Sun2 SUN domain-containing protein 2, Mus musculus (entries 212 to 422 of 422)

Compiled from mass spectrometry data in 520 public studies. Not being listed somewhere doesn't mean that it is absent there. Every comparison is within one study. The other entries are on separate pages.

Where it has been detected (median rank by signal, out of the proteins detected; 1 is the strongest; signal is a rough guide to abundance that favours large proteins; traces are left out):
- preCFU-E bone marrow progenitors [rank 2400 of 4400 (1 study)]
- pancreatic epithelial cells [rank 2600 of 5400 (1 study)]
- sperm [rank 2500 of 4600 (2 studies, 1800 to 3100)]
- cortical cultures [rank 2400 of 4200 (1 study)]
- spinal cord neural stem cells [rank 2800 of 5400 (1 study)]
- intestinal epithelial cells [rank 3200 of 7300 (1 study)]
- cortical neurons [rank 2900 of 5800 (6 studies, 1500 to 3800)]
- embryonic stem cells [rank 3100 of 6800 (9 studies, middle half 2400 to 3200)]
- brown adipose tissue [rank 2600 of 4700 (7 studies, 1500 to 3000)]
- retina [rank 3200 of 6700 (4 studies, 3100 to 5000)]
- liver [rank 3000 of 6000 (33 studies, middle half 2400 to 3800)]
- epididymal white adipose tissue [rank 2900 of 5500 (4 studies, 1500 to 3800)]
- somites [rank 3400 of 7500 (1 study)]
- large intestine [rank 3400 of 7300 (1 study)]
- gonadal adipose tissue [rank 3200 of 6400 (1 study)]
- subcutaneous white adipose tissue [rank 3100 of 6100 (3 studies, 2800 to 3100)]
- posterior presomitic mesoderm [rank 3500 of 7400 (1 study)]
- submandibular gland [rank 2500 of 3900 (1 study)]
- spleen T cells [rank 2300 of 3300 (1 study)]
- BMA3.1A7 cells [rank 3100 of 5500 (1 study)]
- MH22a cells [rank 3300 of 6300 (1 study)]
- spermatocytes [rank 3500 of 7000 (1 study)]
- cecum [rank 2700 of 4200 (1 study)]
- pancreatic cancer cells [rank 3500 of 7100 (1 study)]
- small intestine [rank 3500 of 6900 (1 study)]
- pancreatic cancer organoids [rank 3100 of 5100 (1 study)]
- MIN6 cells [rank 3400 of 5600 (2 studies, 1500 to 5200)]
- intestine [rank 4000 of 7800 (2 studies, 3800 to 4200)]
- primary hepatocytes [rank 3300 of 4900 (2 studies, 3200 to 3400)]
- brain [rank 4000 of 6900 (15 studies, middle half 3700 to 4500)]
- head [rank 3700 of 5800 (1 study)]
- cerebral cortex [rank 4000 of 6600 (3 studies, 1100 to 4200)]
- neocortex [rank 3600 of 5100 (1 study)]
- BV-2 cells [rank 3900 of 6200 (3 studies, 3600 to 4000)]
- mammary xenograft tumor (Homo sapiens with Mus musculus) [rank 4600 of 8100 (1 study)]
- prefrontal cortex [rank 4100 of 6200 (1 study)]
- primary neurons [rank 5000 of 9200 (1 study)]
- cerebellum [rank 4300 of 6900 (3 studies, 2700 to 4400)]
- neural retina [rank 4200 of 6200 (2 studies, 3600 to 4700)]
- pancreatic islets [rank 5000 of 8400 (3 studies, 3700 to 5000)]
- hippocampus [rank 5000 of 8400 (1 study)]
- thalamus [rank 5300 of 8800 (1 study)]
- pancreas [rank 5400 of 7900 (1 study)]

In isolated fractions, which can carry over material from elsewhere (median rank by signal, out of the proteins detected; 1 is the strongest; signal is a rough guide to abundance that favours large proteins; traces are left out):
- bone marrow, membranes [rank 370 of 8500 (1 study)]
- C2C12 cells, nucleus [rank 400 of 5800 (1 study)]
- spleen, integral membranes [rank 350 of 2200 (1 study)]
- urinary bladder, integral membranes [rank 340 of 1800 (1 study)]
- lung, nuclear extract [rank 810 of 7400 (1 study)]
- brain, pericentric heterochromatin [rank 500 of 2800 (1 study)]
- tail tendon, high salt/SDS extract [rank 320 of 1100 (1 study)]
- liver, pericentric heterochromatin [rank 460 of 2100 (1 study)]
- forebrain excitatory neurons, nucleus [rank 460 of 2100 (1 study)]
- heart, membranes [rank 720 of 4900 (1 study)]
- bone marrow neutrophils, neutrophil extracellular traps [rank 870 of 4600 (1 study)]
- lung, integral membranes [rank 640 of 2200 (1 study)]
- bone marrow neutrophils, neutrophil extracellular traps (Mus musculus with SFTS virus) [rank 900 of 4200 (1 study)]
- pluripotent stem cells, chromatin [rank 1100 of 5600 (1 study)]
- lung, extracellular vesicles [rank 920 of 3600 (1 study)]
- early differentiated embryonic stem cells, chromatin [rank 1000 of 4200 (1 study)]
- pancreas, soluble fraction [rank 1000 of 4000 (1 study)]
- liver, nuclear extract [rank 1500 of 6500 (1 study)]
- embryonic stem cells, chromatin [rank 1500 of 6100 (2 studies, 1200 to 1800)]
- kidney, nuclear extract [rank 1600 of 7200 (1 study)]
- mesothelial cells, membranes [rank 1600 of 6000 (1 study)]
- C2C12 cells, cytoplasm [rank 2100 of 6900 (1 study)]

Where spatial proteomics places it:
- nucleus [liver, RAW264.7 cells]
- nucleus, including nuclear pore complex [cortical neurons]

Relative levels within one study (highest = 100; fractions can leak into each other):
- right atrium 100, left atrium 88, right ventricle 50, left ventricle 47
- spleen 100, lung 69, thymus 54
- microglia 100, cultured microglia 14, BV-2 cells 4
- bone marrow 100, lung 36, spleen 21, stomach 16, down to kidney 6
- paw skin 100, sciatic nerve 58, dorsal root ganglion 56, dorsal spinal cord 25
- fractions of neural stem cells: nucleus 100, whole 29
- fractions of 4T1 cells: motile vesicles 100, blebbisomes 34, 2800 g pellet 25, large extracellular vesicles 12, down to small extracellular vesicles 4

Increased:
- splenic follicular B cells from mice, sorted and activated in culture with anti-IgM and IL-4 for 24 h | Myc knockout vs control | 1.6-fold (n=3)
- primary B cells from mouse lymph nodes, activated in culture | rapamycin vs no rapamycin, both with anti-IgM + anti-CD40 + IL-4 | 2.8-fold (n=3)
- primary B cells from mouse lymph nodes | MYCi361 vs untreated, both activated | 1.9-fold (n=3)
- mouse embryonic fibroblasts and early iPSC colonies during reprogramming with Yamanaka factors | CYLD-deficient vs wild-type, day 3 of reprogramming | 2.5-fold (n=3)
- mouse embryonic fibroblasts and early iPSC colonies during reprogramming with Yamanaka factors | CYLD-deficient vs wild-type, day 4 of reprogramming | 2-fold (n=3)
- NP-40 soluble fraction of left ventricles of 14-17 week old mice | Rbm20 R636Q knock-in vs wild type | 1.3-fold (n=6)
- mouse HL-1 cardiomyocyte cells | hypoxia (10% O2) 24 h vs normoxia | 9-fold (n=3)
- mouse HL-1 cardiomyocyte cells | hypoxia (10% O2) 48 h vs normoxia | 11-fold (n=3)
- neutrophils differentiated from mouse Hoxb8 cells for 4 days vs mouse Hoxb8 cell-derived progenitors, before differentiation | day 4 neutrophils vs day 0 progenitors, control cells | 8.9-fold (n=3)
- kidney of adult mice | unilateral ureteral obstruction vs sham operation | quantified only in UUO (n=5)
- kidney of adult male C57Bl6 mice | 30% caloric restriction vs ad libitum feeding, both with vehicle | quantified only in restriction + vehicle (n=5)
- liver of mice | CDAHFD vs regular chow | 1.8-fold (n=6)
- liver of male C57BL/6 mice | CCl4 vs olive oil control | 1.4-fold (n=3)
- purified monocytic myeloid-derived suppressor cells differentiated ex vivo from bone marrow of C57BL/6 mice vs ex vivo differentiated bone marrow-derived myeloid cells of C57BL/6 mice cultured in B16F0-MCSF conditioned medium | monocytic MDSC vs TAM | 9.6-fold (n=3)
- mouse prostate cancer MPC3 cells | RNF185 shRNA knockdown vs empty pLKO vector control | 1.7-fold (n=3)
- FACS-sorted muscle stem cells (satellite cells) from hindlimb muscle of mice | geriatric vs young | 2.1-fold (n=5)
- neocortex lysate of CD-1 mice | E15.5 vs E14 | 2.1-fold (n=3)
- pancreas of mice | cerulein-induced acute pancreatitis vs sham | 2.9-fold (n=6)
- pancreatic islets of female mice | beta-cell Vps41 knockout vs floxed control | 1.5-fold (n=3)
- primary hepatocytes isolated from liver of adult male C57BL/6NTac mice and 2D-cultured vs liver of adult male C57BL/6NTac mice | 24 h 2D culture of primary hepatocytes vs whole liver | quantified only in Cultured 24 h (n=8)
- skin of mice | skin incision vs sham | 1.6-fold (n=3)

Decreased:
- adipocyte-derived extracellular vesicles from epididymal white adipose tissue of male C57BL/6J mice, isolated by size-exclusion chromatography | obese vs lean mice, SEC-isolated AdEVs | 1.8-fold (n=4)
- aorta segments of adult male Apoe-/- mice | angiotensin II infusion vs saline | 1.6-fold (n=48)
- aorta of Ldlr-deficient mice | high-fat diet vs regular chow diet, 6 months | 2-fold (n=4)
- primary B cells from mouse lymph nodes, activated in culture | LPS + IL-4 stimulation vs naive | 2.4-fold (n=3)
- CD19+ B cells sorted from lymph nodes of adult C57BL/6 mice | LPS and IL-4 (24 h) vs naive | 2-fold (n=3)
- splenic CD23+ B cells from mice, purified and stimulated in vitro | TLR9 ligand added vs none, in wild-type B cells stimulated with anti-IgM and anti-CD40 | 2.4-fold (n=4)
- splenic CD23+ B cells from mice, purified and stimulated in vitro | TLR9 ligand added vs none, in Rock1 knockout B cells stimulated with anti-IgM and anti-CD40 | 2.6-fold (n=4)
- B cells purified from lymph nodes of adult C57BL/6 mice | anti-CD40 + IL-4 (40 h) vs naive | 2.7-fold (n=3)
- B cells purified from lymph nodes of adult C57BL/6 mice | anti-IgM (40 h) vs naive | 2.6-fold (n=3)
- B cells purified from lymph nodes of adult C57BL/6 mice | anti-IgM + anti-CD40 (40 h) vs naive | 4.1-fold (n=3)
- B cells purified from lymph nodes of adult C57BL/6 mice | anti-IgM + anti-CD40 + IL-4 (40 h) vs naive | 4.3-fold (n=3)
- B cells purified from lymph nodes of adult C57BL/6 mice | anti-IgM + IL-4 (40 h) vs naive | 3.7-fold (n=3)
- FACS-sorted blood progenitor cells from mice | GATA-2 -77 enhancer mutant vs wild type | 2-fold (n=3)
- membrane fraction of bone marrow cells from INR leukemic mice co-cultured with bone marrow endothelial cells | Compound 27 Elovl1 inhibitor (7 days) vs vehicle | 1.9-fold (n=3)
- C2C12 mouse myotubes | sorafenib vs DMSO | 1.6-fold (n=3)
- naive CD4 T cells sorted from lymph nodes of mice | 24 h anti-CD3/CD28 activation vs resting, wild type | 2-fold (n=3)
- primary CD4+ T cells from mice transduced with a Foxk1 vector vs primary CD4+ T cells from mice transduced with an empty vector | FOXK1 overexpression vs empty vector, non-stimulated | 1.7-fold (n=4)
- primary CD4+ T cells from mice transduced with a Foxk1 vector vs primary CD4+ T cells from mice transduced with an empty vector | FOXK1 overexpression vs empty vector, both activated with CD3/CD28 for 24 h | 2.2-fold (n=4)
- primary CD4+ T cells from mice transduced with a Foxk1 vector vs primary CD4+ T cells from mice transduced with an empty vector | FOXK1 overexpression vs empty vector, both activated with CD3/CD28 for 48 h | 2.2-fold (n=4)
- primary CD4+ T cells from mice transduced with an empty vector | CD3/CD28 activation for 48 h vs non-stimulated, empty vector | 1.6-fold (n=4)
- CD8+ T cells from wild-type mice | CD3/CD28 stimulation for 48 h vs not stimulated, Foxk1 knockout | 4.2-fold (n=4)
- isolated colonic epithelial cells of mice | Citrobacter rodentium infection (14 days) vs uninfected, in Dhps floxed mice | 4.9-fold (n=4)
- EpCAM+ colonic epithelial cells sorted from distal colon of C57BL/6 mice | wild-type C. rodentium-attached cells (6 dpi) vs uninfected | 5.5-fold (n=3)
- EpCAM+ colonic epithelial cells sorted from distal colon of C57BL/6 mice | CRM12 C. rodentium-attached cells (6 dpi) vs uninfected | 3.9-fold (n=3)
- mouse embryonic fibroblasts and early iPSC colonies during reprogramming with Yamanaka factors | day 3 vs day 0 of reprogramming, wild-type | 2.5-fold (n=3)
- mouse embryonic fibroblasts and early iPSC colonies during reprogramming with Yamanaka factors | day 3 vs day 0 of reprogramming, CYLD-deficient | 1.8-fold (n=3)
- mouse embryonic stem cells (E14TG2a) differentiated towards epiblast-like cells | 48 h of epiblast-like cell induction vs untreated | 4.1-fold (n=4)
- mouse embryonic stem cells (E14TG2a) differentiated towards epiblast-like cells | 72 h of epiblast-like cell induction vs untreated | 4-fold (n=4)
- mouse E14Tg2a embryonic stem cells | serum/LIF steady state vs 2iL ground state | 3-fold (n=3)
- mouse E14Tg2a embryonic stem cells | epiblast-like stem cells (72 h) vs 2iL ground state | 3.3-fold (n=3)
- mouse E14Tg2a embryonic stem cells | 2iL to serum/LIF for 3 days vs 2iL | 2.5-fold (n=3)
- mouse E14Tg2a embryonic stem cells | 2iL to serum/LIF for 7 days vs 2iL | 2.9-fold (n=3)
- mouse embryonic stem cell-derived gastruloids | 72 h vs 0 h | quantified only in 0 h (n=3)
- mouse embryonic stem cell-derived gastruloids | 96 h vs 0 h | quantified only in 0 h (n=3)
- RNA-crosslinked protein interface fraction (OOPS) of mouse iKras pancreatic ductal adenocarcinoma cells | Kras G12D induction (doxycycline 24 h) vs uninduced | 1.8-fold (n=6)
- intestinal epithelial cells isolated from the colon of mice | wild-type Citrobacter rodentium infection vs uninfected | 3.4-fold (n=2)
- mini-gut organoids grown from mouse Lgr5+ intestinal stem cells in Matrigel | differentiated enterocyte-like state (Wnt inhibition with IWP-2) vs crypt-like state (Wnt stimulation with CHIR99021) | 3.6-fold (n=3)
- mini-gut organoids grown in Matrigel from mouse Lgr5+ intestinal stem cells | differentiated (Wnt inhibition, IWP-2) vs crypt-like (Wnt stimulation, CHIR99021) | 3.5-fold (n=3)
- kidney of C57BL/6J mice | 4 weeks vs 1 week of age | 1.8-fold (n=10)
- liver of C57BL/6J mice | 4 weeks vs 1 week of age | 2-fold (n=10)
- liver of female Lal-/- (lysosomal acid lipase-deficient) mice | lanifibranor (30 mg/kg, 21 days) vs vehicle | 1.6-fold (n=4)
- cultured primary mouse mast cells | IL-4 vs untreated | 2.5-fold (n=4)
- cultured primary mouse mast cells | IgE and IL-4 vs untreated | 3.6-fold (n=4)
- cultured primary mouse mast cells | IL-4 and IL-33 vs untreated | 2.7-fold (n=4)
- cultured primary mouse mast cells | IgE, IL-4 and IL-33 vs untreated | 2.9-fold (n=4)
- mouse MBEC4 brain microvascular endothelial cells | low arginine vs normal arginine medium, both with DMSO | 1.8-fold (n=3)
- mouse MBEC4 brain microvascular endothelial cells | low arginine vs normal arginine medium, both with GCN2iB | 1.7-fold (n=3)
- naive CD4+ T cells purified from spleens of mice | 24 h activation with anti-CD3/CD28 vs resting, young mice | 4.5-fold (n=3)
- neocortex lysate of CD-1 mice | P0 vs E17 | 1.6-fold (n=3)
- sorted male germ cells from mouse testis | round spermatids vs late diplotene spermatocytes | 2.8-fold (n=3)
- sorted male germ cells from mouse testis | early pachytene vs zygotene spermatocytes | 2.7-fold (n=3)
- flow-sorted splenic CD4+ T cells from Plasmodium chabaudi-infected mice at day 6 of infection | activated (CD11a-positive) vs control (CD11a-negative) CD4+ T cells, in wild-type mice | 2.3-fold (n=3)
- flow-sorted splenic CD4+ T cells from Plasmodium chabaudi-infected mice at day 6 of infection | activated (CD11a-positive) vs control (CD11a-negative) CD4+ T cells, in P2rx7 knockout mice | 2.2-fold (n=3)

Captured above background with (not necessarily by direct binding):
- streptavidin pull-downs of V5-FZD4-BioID from mouse bEnd.3 brain endothelial cells vs streptavidin pull-downs of GFP-BioID from mouse bEnd.3 brain endothelial cells | FZD4-BioID pull-down vs GFP-BioID pull-down | quantified only in FZD4 bait (n=2)
- Strep-Tactin pull-downs from short-term expanded primary CD4+ T cells of mice | CD5-OST pull-down vs wild-type control pull-down, anti-CD3 and anti-CD4 stimulation for 300 s | quantified only in CD5 300 s (n=3)
- streptavidin pull-downs of EdU-labelled DNA-bound proteins from murine polyomavirus-infected C57 mouse embryonic fibroblasts | EdU pulse-chase (2 h) vs DMSO control with 2 h chase | 6.6-fold (n=5)
- TurboID streptavidin pull-downs from mouse embryonic fibroblast cells | TurboID pull-down vs general negative control | 2.4-fold (n=5)
- hearts of adult mice | anti-Yap IP vs IgG control IP | 6.4-fold (n=8)
- lung tissue of mice | ECM enrichment vs non-enriched lysate | quantified only in Lung ECM-enriched (n=6, technical repeats)
- streptavidin pull-downs from mouse MuTuDC dendritic cells expressing TurboID-IRAP | biotin added vs no biotin, after yeast cell uptake | 7.3-fold (n=4)

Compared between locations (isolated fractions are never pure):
- extracellular vesicles from mouse 4T1 breast cancer cells | MoVes vs small EVs | 30-fold higher (n=3)
- extracellular vesicles from mouse 4T1 breast cancer cells | MoVes vs large EVs | 7.2-fold higher (n=3)
- Mus musculus brain | pericentric heterochromatin vs whole nuclei, brain | 29-fold higher (n=3)
- Mus musculus | brain capillary fraction vs whole brain lysate | 11-fold higher (n=4)
- Mus musculus | isolated brain endothelial cells vs full brain tissue | 32-fold higher (n=4)
- Mus musculus | GFP-positive interneurons vs GFP-negative cells, both from sham mice | 2.5-fold higher (n=6)
- Mus musculus | GFP-positive interneurons vs GFP-negative cells, both sham | 2.5-fold higher (n=6)
- Mus musculus | distal vs proximal colon epithelium | 2.6-fold higher (n=4)
- Mus musculus | dorsal spinal cord vs dorsal root ganglia | 2.2-fold lower (n=6)
- laser-capture microdissected regions of mouse small intestine | crypt region (Paneth cell-enriched) vs smooth muscle | 5.7-fold lower (n=3)
- Mus musculus | kidney vs brain | 1.5-fold higher (n=2)
- heart tissue of mice | left atrium vs left ventricle | 1.9-fold higher (n=3)
- Mus musculus liver | pericentric heterochromatin vs whole nuclei, liver | 42-fold higher (n=3)
- Mus musculus | lung vs kidney | quantified only in lung (n=3)
- Mus musculus nuclear extract | lung vs liver, ZT10 | 5.2-fold higher (n=3)
- mouse neural stem cells | nucleus vs whole cell input | 3.5-fold higher (n=4)
- Mus musculus | sorted mast cells vs total peritoneal exudate cells | 1.7-fold higher (n=6)
- Mus musculus | preCFU-E vs preMegE, both wild type | 3.4-fold lower (n=3)
- heart tissue of mice | right atrium vs right ventricle | 2-fold higher (n=3)
- Mus musculus T-cell blasts | TIS vs parental cell lysate | 14-fold lower (n=3)
- Mus musculus T-cell blasts | exosomes vs parental cell lysate | 14-fold lower (n=3)
- Mus musculus T-cell blasts | TIS vs parental cell lysate | 12-fold lower (n=3)
- Mus musculus T-cell blasts | exosomes vs parental cell lysate | quantified only in CD8 T cells (n=3)
- Mus musculus | thymus vs spleen | 2.1-fold lower (n=3)

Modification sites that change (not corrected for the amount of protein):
- S106 phosphorylation (Q8BJS4): ULK1/ULK2 double knockout mouse embryonic fibroblasts | HBSS starvation (1 h) vs fed DMEM, in ULK1-re-expressing cells | 2-fold lower (n=5)
- S12 phosphorylation (Q8BJS4): 3T3-L1 adipocytes differentiated in culture from fibroblasts | insulin stimulation vs no insulin, both untreated | 2.5-fold higher (n=4)
- S12 phosphorylation (Q8BJS4): mouse 3T3-L1 adipocytes differentiated in culture | insulin (100 nM, 10 min) vs no insulin, in dexamethasone-treated cells | 4.5-fold higher (n=4)
- S12 phosphorylation (Q8BJS4): mouse 3T3-L1 adipocytes differentiated in culture | chronic insulin vs untreated, both insulin-stimulated | 20-fold lower (n=4)
- S12 phosphorylation (Q8BJS4): mouse 3T3-L1 adipocytes differentiated in culture | antimycin A vs untreated, both insulin-stimulated | 1.9-fold lower (n=4)
- S12 phosphorylation (Q8BJS4): mouse Ba/F3 pro-B cells expressing JAK2 | JAK2 V617F vs wild-type JAK2, both untreated | 3.8-fold higher (n=4)
- S12 phosphorylation (Q8BJS4): mouse Ba/F3 pro-B cells expressing JAK2 | EPO vs untreated, wild-type JAK2 | 7-fold higher (n=4)
- S12 phosphorylation (Q8BJS4): mouse Ba/F3 pro-B cells expressing JAK2 | ruxolitinib and EPO vs EPO alone, wild-type JAK2 | 4.9-fold lower (n=4)
- S12 phosphorylation (Q8BJS4): mouse Ba/F3 pro-B cells expressing JAK2 V617F | Ybx1 shRNA knockdown vs non-targeting shRNA | 1.5-fold higher (n=4)
- S12 phosphorylation (Q8BJS4): ULK1/ULK2 double knockout mouse embryonic fibroblasts | HBSS starvation (1 h) vs fed DMEM, in ULK1-re-expressing cells | 1.7-fold lower (n=5)
- S12 phosphorylation (Q8BJS4): hippocampus of adult male C57BL/6N mice | pilocarpine-induced status epilepticus vs mock treatment, both 4 h after, diazepam given to both | 1.9-fold higher (n=4)
- S12 phosphorylation (Q8BJS4): quiescent primary lung fibroblasts from mice, grown to confluence in culture | 450 mOsm/l medium vs 350 mOsm/l control, both at 37 °C | 1.4-fold lower (n=2)
- S12 phosphorylation (Q8BJS4): mouse NMuMG mammary epithelial cells stably expressing the indicated construct | Fgfr2 lacking exon 18 fused to Bicc1 vs full-length Fgfr2 fused to Bicc1 | 1.9-fold lower (n=3)
- S120 phosphorylation (Q8BJS4): mouse NIH3T3 cell clones stably expressing human Erk1 | BVD-523 vs no inhibitor, wild-type Erk1, day 3 | 2.9-fold lower (n=3)
- S120 phosphorylation (Q8BJS4): mouse NMuMG mammary epithelial cells stably expressing the indicated construct | Fgfr2 lacking exon 18 vs full-length Fgfr2 | 1.6-fold lower (n=4)
- S122 and/or S123 phosphorylation (Q8BJS4): Erk1-knockout, Erk2-null mouse embryonic stem cells expressing analogue-sensitive Erk2 Q103A and inducible cRAF-ErT2 | 4OHT induction of cRAF-ErT2 (2 h) vs non-induced, both with DMSO | 1.4-fold lower (n=3)
- S281 phosphorylation (Q8BJS4): mouse NIH3T3 cell clones stably expressing human Erk1 | day 3 vs day 1 after plating, wild-type Erk1 | 3.4-fold higher (n=3)
- S281 phosphorylation (Q8BJS4): mouse NIH3T3 cell clones stably expressing human Erk1 | day 3 vs day 1 after plating, Erk1 R84H | 6.1-fold higher (n=3)
- S281 phosphorylation (Q8BJS4): mouse NIH3T3 cell clones stably expressing human Erk1 | day 3 vs day 1 after plating, Erk1 R84S | 4-fold higher (n=3)
- S39 phosphorylation (Q8BJS4): mouse NMuMG mammary epithelial cells stably expressing the indicated construct | Fgfr2 lacking exon 18 vs full-length Fgfr2 | 1.5-fold lower (n=4)
- S55 phosphorylation (Q8BJS4): mouse NMuMG mammary epithelial cells stably expressing the indicated construct | Fgfr2 lacking exon 18 vs full-length Fgfr2 | 1.6-fold lower (n=4)
- S55 phosphorylation (Q8BJS4): mouse NMuMG mammary epithelial cells stably expressing the indicated construct | Fgfr2 lacking exon 18 fused to Bicc1 vs full-length Fgfr2 fused to Bicc1 | 2-fold lower (n=3)
- S66 phosphorylation (Q8BJS4): ULK1/ULK2 double knockout mouse embryonic fibroblasts | HBSS starvation (1 h) vs fed DMEM, in ULK1-re-expressing cells | 1.6-fold higher (n=5)
- S83 phosphorylation (Q8BJS4): mouse 3T3-L1 adipocytes differentiated in culture | insulin (100 nM, 10 min) vs no insulin, in dexamethasone-treated cells | 2.4-fold higher (n=4)
- S83 phosphorylation (Q8BJS4): mouse 3T3-L1 adipocytes differentiated in culture | dexamethasone vs untreated, both unstimulated | 1.6-fold lower (n=4)
- S83 phosphorylation (Q8BJS4): ULK1/ULK2 double knockout mouse embryonic fibroblasts | HBSS starvation (1 h) vs fed DMEM, in ULK1-re-expressing cells | 2.1-fold lower (n=5)
- S83 phosphorylation (Q8BJS4): quiescent primary lung fibroblasts from mice, grown to confluence in culture | 450 mOsm/l medium vs 350 mOsm/l control, both at 37 °C | 1.7-fold lower (n=2)
- S83 phosphorylation (Q8BJS4): mouse NIH3T3 cell clones stably expressing human Erk1 | day 3 vs day 1 after plating, wild-type Erk1 | 6-fold lower (n=3)
- S83 phosphorylation (Q8BJS4): mouse NIH3T3 cell clones stably expressing human Erk1 | day 3 vs day 1 after plating, Erk1 R84H | 11-fold lower (n=3)
- S83 phosphorylation (Q8BJS4): mouse NIH3T3 cell clones stably expressing human Erk1 | day 3 vs day 1 after plating, Erk1 R84S | 3-fold lower (n=3)
- S92 phosphorylation (Q8BJS4): ULK1/ULK2 double knockout mouse embryonic fibroblasts | human ULK1 re-expression vs vector control, both starved in HBSS | 6.8-fold higher (n=5)
- Y11 phosphorylation (Q8BJS4): mouse 3T3-L1 adipocytes differentiated in culture | insulin (100 nM, 10 min) vs no insulin, in control cells | 4-fold lower (n=6)